# SCS – Calcium-binding EF-hand family protein, Arabidopsis thaliana

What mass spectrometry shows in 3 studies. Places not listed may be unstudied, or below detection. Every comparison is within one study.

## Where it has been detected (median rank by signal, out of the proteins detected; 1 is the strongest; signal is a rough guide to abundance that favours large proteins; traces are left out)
* seed	no. 810 of 4600 (2 studies, 400 to 1200)

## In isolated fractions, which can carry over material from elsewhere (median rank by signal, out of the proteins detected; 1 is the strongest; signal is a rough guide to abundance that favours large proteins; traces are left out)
* seed, monosomes	no. 1100 of 6300 (1 study)
* seed, polysomes	no. 1800 of 6400 (1 study)

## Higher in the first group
* seeds of Arabidopsis thaliana accession Cvi-0 vs seeds of Arabidopsis thaliana accession Col-0; Cvi-0 vs Col-0, imbibed seeds, monosomal fraction: 4.1× (n=3)
* seeds of Arabidopsis thaliana accession Cvi-0 vs seeds of Arabidopsis thaliana accession Col-0; Cvi-0 vs Col-0, imbibed seeds, polysomal fraction: 6.9× (n=3)

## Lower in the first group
* seeds of Arabidopsis thaliana Col-0; 48 h vs 26 h after imbibition: 1.8× (n=3)
* seeds of Arabidopsis thaliana Col-0; 72 h vs 48 h after imbibition: 2.8× (n=3)